## Homo sapiens DCAF8 (DDB1- and CUL4-associated factor 8) (entries 1 to 228 of 456)

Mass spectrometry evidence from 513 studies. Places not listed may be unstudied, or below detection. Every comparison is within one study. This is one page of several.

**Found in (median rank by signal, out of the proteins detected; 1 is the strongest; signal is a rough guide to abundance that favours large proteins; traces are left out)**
anterior lens capsule: #170 of 5500 (1 study)
right ventricle myocardium: #160 of 2600 (1 study)
OECM-1 cells: #550 of 6700 (1 study)
left ventricle myocardium: #400 of 2700 (1 study)
pancreatic stellate cells: #710 of 4200 (1 study)
LP-1 cells: #1000 of 8100 (1 study)
OPM-2 cells: #1100 of 8100 (1 study)
NCI-H929 cells: #1200 of 8500 (1 study)
stem cell-derived cardiomyocyte aggregates: #920 of 4000 (1 study)
CHP-212 cells: #650 of 1900 (1 study)
HMy2.C1R cells: #1300 of 7700 (1 study)
adipocytes: #950 of 3700 (2 studies, 880 to 1000)
reticulocytes: #560 of 1200 (1 study)
JJN-3 cells: #1700 of 8400 (1 study)
cultured breast cell line: #1600 of 6900 (1 study)
differentiated neurons: #1200 of 3200 (1 study)
SCaBER cells: #1600 of 5400 (1 study)
NCI-H660 cells: #2200 of 9500 (1 study)
OCI-AML3 cells: #1500 of 4300 (1 study)
MD55A3 cells: #2000 of 7700 (1 study)
soleus muscle: #1400 of 3600 (1 study)
pancreatic duct-like organoids: #1700 of 5200 (2 studies, 1300 to 2100)
mammary xenograft tumor (Homo sapiens with Mus musculus): #2200 of 8100 (1 study)
KURAMOCHI cells: #1800 of 5100 (1 study)
lymphoma cell lines: #2400 of 9100 (1 study)
germinal vesicle oocytes: #1900 of 6000 (1 study)
left ventricle: #2000 of 6200 (3 studies, 2000 to 2400)
D283 Med cells: #2500 of 9600 (1 study)
Flp-In 293 cells: #2300 of 7700 (1 study)
MM.1S cells: #2100 of 6100 (4 studies, 2000 to 3200)
metastatic pancreatic ductal adenocarcinoma tumor: #2200 of 7000 (1 study)
bone marrow plasma cells: #1700 of 3900 (1 study)
2-cell embryo: #2100 of 6100 (1 study)
colorectal cancer organoids: #2200 of 6400 (1 study)
HEK293 Flp-In cells: #2500 of 8400 (1 study)
kidney organoids: #1800 of 4200 (1 study)
iPSC-derived endothelial cells: #2300 of 6700 (1 study)
articular chondrocytes: #2400 of 7200 (1 study)
SeAx cells: #1700 of 3500 (1 study)
THP-1 macrophages: #2100 of 5200 (6 studies, 1800 to 3100)
PC-3 cells: #2400 of 7200 (4 studies, 960 to 4100)
skin fibroblasts: #2500 of 7300 (2 studies, 2300 to 2600)
ReN-derived astrocytes: #1400 of 2300 (1 study)
MCF7 and T47D cells: #2500 of 7400 (1 study)
T47D cells: #2100 of 5300 (4 studies, 1700 to 2400)
lentoid bodies: #2700 of 8700 (1 study)
prostate cancer organoids: #2500 of 7100 (1 study)
THP-1 macrophages (Homo sapiens with Vaccinia virus): #2500 of 7200 (1 study)
umbilical vein endothelial cells: #2300 of 5900 (3 studies, 1200 to 3800)
right atrium: #2200 of 5200 (2 studies, 2100 to 2300)
LS180 cells: #3200 of 11000 (1 study)
NCI-H1975 cells: #2700 of 7900 (1 study)
choroid plexus organoids: #2400 of 6300 (1 study)
SEM cells: #2700 of 8100 (1 study)
pericytes: #2500 of 6500 (1 study)
SK-MEL-239 cells: #2100 of 4700 (1 study)
MDA-MB-468 cells: #3200 of 11000 (1 study)
left atrium: #2300 of 5300 (1 study)
iPSC-derived macrophages: #3000 of 9100 (1 study)
MRC-5 cells: #2400 of 5900 (1 study)
endothelial colony forming cells: #2900 of 8300 (1 study)
THP-1 cells: #2500 of 6000 (9 studies, middle half 2400 to 2900)
1321N1 cells: #3300 of 11000 (1 study)
interventricular septum: #2400 of 5400 (1 study)
MRC-5 cells (Homo sapiens with Simian adenovirus Y25 with Severe acute respiratory syndrome coronavirus 2): #2500 of 5900 (1 study)
hTERT RPE-1 cells: #2900 of 7800 (2 studies, 2400 to 3300)
DU145 cells: #2600 of 6200 (2 studies, 2200 to 3000)
SK-N-BE(2) cells: #2500 of 6000 (1 study)
aortic endothelial cells: #3000 of 8600 (1 study)
glioma stem cells: #2800 of 7000 (1 study)
THP-1 cells (Homo sapiens with Semliki Forest virus): #2300 of 4900 (1 study)
skeletal muscle: #1800 of 2900 (4 studies, 1200 to 2100)
CD34+ hematopoietic stem/progenitor cells: #2800 of 7000 (1 study)
breast tumor: #2300 of 4600 (1 study)
HUVEC: #3100 of 8500 (3 studies, 2700 to 3400)
cardiac fibroblasts: #2100 of 3900 (1 study)
BxPC-3 cells: #2000 of 3400 (2 studies, 1900 to 2000)
iPSC-derived cardiomyocytes: #2700 of 6400 (2 studies, 2500 to 2900)
MEG-01 cells: #2900 of 7300 (2 studies, 2000 to 3800)
bronchial epithelial cells: #2300 of 4600 (2 studies, 1600 to 3000)
mesenchymal stem cells: #2900 of 7200 (2 studies, 2100 to 3700)
jejunal enteroids: #2800 of 6700 (1 study)
DLD-1 cells: #3200 of 8900 (3 studies, 3000 to 4200)
liver: #2400 of 4900 (11 studies, middle half 2300 to 2900)
MNT-1 cells: #2600 of 5800 (2 studies, 2300 to 2900)
pericytes (Homo sapiens with Human immunodeficiency virus 1 with Severe acute respiratory syndrome coronavirus 2): #2800 of 6500 (1 study)
hepatocytes: #2100 of 3700 (2 studies)
valve interstitial cells: #3000 of 7600 (1 study)
MIA PaCa-2 cells: #2700 of 6100 (9 studies, middle half 2500 to 3000)
3D bone model: #2000 of 3300 (1 study)
brain microvascular endothelial cells: #2500 of 5100 (4 studies, 2200 to 4000)
pericytes (Homo sapiens with Severe acute respiratory syndrome coronavirus 2): #2800 of 6500 (1 study)
myocardium: #2700 of 6000 (1 study)
kidney: #2100 of 3700 (2 studies, 1500 to 2800)
HFFF2 cells: #2800 of 6700 (1 study)
heart left ventricle: #2900 of 6800 (2 studies, 2100 to 3700)
endothelial cells: #2300 of 4300 (1 study)
liver endothelial cells: #3200 of 8400 (1 study)
MDA-MB-231 cells: #2600 of 5400 (16 studies, middle half 2300 to 3000)
HT-29 cells: #3400 of 9100 (3 studies, 3200 to 4000)
TT cells: #3200 of 8100 (1 study)
kidney endothelial cells: #3300 of 8500 (1 study)
induced hepatocytes: #2700 of 5900 (1 study)
LS174T cells: #2800 of 6000 (1 study)
GAMG cells: #2900 of 6600 (1 study)
PANC-1 cells: #3000 of 7200 (4 studies, 2500 to 3800)
blood outgrowth endothelial cells: #3300 of 8300 (1 study)
liver spheroids: #2800 of 5900 (1 study)
NB1 cells: #3300 of 8300 (2 studies, 2800 to 3800)
cardiac endothelial cells: #3300 of 8400 (1 study)
lung: #3500 of 9800 (2 studies, 3100 to 4000)
exocrine pancreas: #2700 of 5800 (2 studies, 2500 to 3000)
adrenal gland: #3000 of 6900 (2 studies, 2300 to 3700)
cholangiocytes: #3100 of 7500 (1 study)
high-grade glioma: #2400 of 4600 (1 study)
Caco-2 cells: #3000 of 6800 (3 studies, 2900 to 5100)
iPSC-derived astrocytes: #3000 of 6900 (3 studies, 2500 to 3300)
HFFF-TERT fibroblasts (Homo sapiens with Human betaherpesvirus 5): #3000 of 7000 (2 studies, 2400 to 3600)
brain endothelial cells: #3300 of 8500 (1 study)
A2780 cells: #3100 of 7300 (3 studies, 2500 to 3300)
cultured adipocytes: #2800 of 6000 (1 study)
primary hepatocytes: #2700 of 5400 (2 studies, 2600 to 2700)
neuroepithelial stem cells: #2100 of 3200 (1 study)
myoblasts: #2100 of 3400 (1 study)
breast: #2800 of 5900 (1 study)
LNCaP AI cells: #3000 of 6700 (1 study)
22Rv1 cells: #2900 of 6300 (4 studies, 2500 to 3300)
A549 cells (Homo sapiens with Simian adenovirus Y25 with Severe acute respiratory syndrome coronavirus 2): #2900 of 6400 (1 study)
trophectoderm-like cells: #3400 of 8600 (1 study)
lung endothelial cells: #3400 of 8500 (1 study)
RPE-1 cells: #2500 of 4600 (1 study)
hepatocyte spheroids: #2200 of 3700 (1 study)
astrocytes: #2600 of 4800 (2 studies, 2500 to 2700)
mammary epithelial and breast cancer cell lines: #2400 of 4300 (1 study)
HaCaT cells: #3300 of 7700 (2 studies, 3000 to 3500)
pancreatic islets: #2800 of 5800 (2 studies, 2700 to 3000)
melanoma: #3200 of 7400 (2 studies, 2600 to 3800)
heart: #2500 of 4300 (2 studies, 2400 to 2500)
colorectal tumor: #3400 of 8000 (2 studies, 3200 to 3600)
pheochromocytoma cells: #2300 of 3600 (1 study)
BT-474 cells: #3000 of 6100 (3 studies, 2300 to 3400)
SW1463 cells: #3500 of 8600 (1 study)
HEK293T cells: #3300 of 7500 (12 studies, middle half 2900 to 3800)
glioblastoma cells: #3200 of 7200 (3 studies, 2400 to 3400)
RERF-LC-KJ cells: #2200 of 3300 (1 study)
AsPC-1 cells: #2800 of 5300 (2 studies, 2500 to 3100)
ovarian tumor: #3400 of 7700 (2 studies, 2700 to 4000)
KM12 cells: #2800 of 5500 (2 studies, 2600 to 3100)
dermal microvascular endothelial cells: #3100 of 6700 (2 studies, 3100 to 3200)
RKO cells: #3100 of 6600 (2 studies, 2400 to 3900)
sperm: #2800 of 5000 (3 studies, 2300 to 4500)
Merkel cell carcinoma xenograft tumor (Homo sapiens with Mus musculus): #4000 of 11000 (1 study)
astrocytes (Homo sapiens with Human immunodeficiency virus 1 with Severe acute respiratory syndrome coronavirus 2): #2900 of 5600 (1 study)
diffuse intrinsic pontine glioma cells: #2200 of 3300 (1 study)
Jurkat cells: #3200 of 6700 (10 studies, middle half 2500 to 3600)
KBM-7 cells: #3400 of 7500 (1 study)
prostate cancer cells: #3800 of 9600 (1 study)
imBMEP-A cells: #2300 of 3500 (1 study)
UPMD2 cells: #2200 of 3200 (1 study)
BJ-5ta cells: #3100 of 6400 (1 study)
patient-derived tumoroids: #3200 of 6600 (1 study)
MV4-11 cells: #3500 of 8100 (2 studies, 3100 to 4000)
pancreatic cancer cells: #3300 of 7000 (2 studies, 2600 to 4000)
skin: #2900 of 5400 (1 study)
Ishikawa cells: #3300 of 6800 (1 study)
CD4+CCR6+ T cells: #2800 of 5000 (1 study)
hematopoietic stem cells: #2300 of 3500 (1 study)
PSN1 cells: #3800 of 8900 (1 study)
astrocytes (Homo sapiens with Severe acute respiratory syndrome coronavirus 2): #3000 of 5600 (1 study)
H1299 cells: #3500 of 7500 (2 studies, 3300 to 3600)
iPSC-derived astrocytes (Homo sapiens with JC polyomavirus): #3500 of 7600 (1 study)
RPMI-8226 cells: #3200 of 6200 (2 studies)
NCI-H2030 cells: #3000 of 5600 (2 studies, 2600 to 3500)
HCCLM3 cells: #3100 of 5800 (1 study)
NCI-H23 cells: #3200 of 6100 (2 studies, 2300 to 4000)
LNCaP cells: #3300 of 6400 (4 studies, 1600 to 4200)
AMO-1 cells: #3000 of 5300 (1 study)
Huh7 cells (Homo sapiens with SARS coronavirus): #3300 of 6500 (1 study)
kidney tubulointerstitium: #3400 of 6800 (1 study)
Flp-In T-REx 293 cells: #3800 of 8300 (1 study)
cerebral organoids: #3500 of 7200 (4 studies, 2200 to 4700)
HCT116 cells: #3400 of 6700 (13 studies, middle half 3200 to 3800)
myotubes: #2900 of 4800 (1 study)
A549-hACE2 cells: #3400 of 6700 (1 study)
HaCaT cells (Homo sapiens with Human alphaherpesvirus 1): #3200 of 5800 (1 study)
A375 cells: #3500 of 7100 (4 studies, 2100 to 4600)
granulosa cells: #3000 of 5200 (2 studies, 2800 to 3200)
blastocyst: #3200 of 5800 (1 study)
lung adenocarcinoma cells: #3500 of 7100 (2 studies, 3400 to 3600)
A549 cells: #3500 of 7100 (14 studies, middle half 2900 to 3800)
HepG2 cells: #3400 of 6700 (14 studies, middle half 3200 to 3800)
thoracic aorta: #3500 of 6800 (1 study)
jejunal enterocytes: #3300 of 6200 (1 study)
A431 cells: #3800 of 8000 (2 studies, 3300 to 4300)
A549-hACE2 cells (Homo sapiens with Severe acute respiratory syndrome coronavirus 2): #3500 of 6700 (1 study)
MCF10A cells: #3600 of 7300 (4 studies, 2700 to 3900)
intermediate monocytes: #2700 of 4100 (1 study)
dermal fibroblasts: #3300 of 5900 (5 studies, 2600 to 3700)
mesangial cells: #3500 of 6800 (1 study)
fibroblasts (Homo sapiens with Human betaherpesvirus 5): #3500 of 6900 (1 study)
vertebra bone marrow: #3200 of 5400 (1 study)
HEK293 cells: #3600 of 7100 (26 studies, middle half 3200 to 4100)
hippocampus: #3000 of 4800 (1 study)
MCF7 cells: #3400 of 6100 (16 studies, middle half 2900 to 3900)
microglia: #3700 of 7200 (1 study)
A-498 cells: #3700 of 7400 (1 study)
pelvis bone marrow: #3200 of 5500 (1 study)
placenta barrier model: #3600 of 7000 (1 study)
skin tumor: #3500 of 6500 (1 study)
CD8+ CAR-T cells: #3500 of 6400 (1 study)
colon organoids: #3800 of 7500 (1 study)
AGS cells: #3500 of 6400 (2 studies, 3400 to 3500)
BLM cells: #3800 of 7700 (1 study)
stem cell-derived cerebral organoids: #3300 of 5600 (1 study)
293T cells: #3800 of 7600 (1 study)
Ramos cells: #3600 of 6800 (1 study)
BE(2)-C cells: #3800 of 7400 (1 study)
SH-SY5Y cells: #4100 of 8600 (8 studies, middle half 3800 to 5000)
U2OS cells: #3900 of 7700 (6 studies, 2400 to 4600)
Calu-3 cells (Homo sapiens with Severe acute respiratory syndrome coronavirus 2): #3800 of 7500 (2 studies, 3400 to 4300)
Panc 10.05 cells: #3300 of 5500 (1 study)
induced pluripotent stem cells: #3900 of 7800 (10 studies, middle half 3800 to 4300)
CD4+ CAR-T cells: #3200 of 5100 (1 study)
synovial membrane: #3700 of 7000 (1 study)
midbrain organoids: #3500 of 6300 (1 study)
OVCAR-3 cells: #4200 of 8700 (2 studies, 3900 to 4400)
leukemic stem/progenitor cells: #4000 of 7800 (1 study)
U1 cells (Homo sapiens with Human immunodeficiency virus 1): #3600 of 6400 (1 study)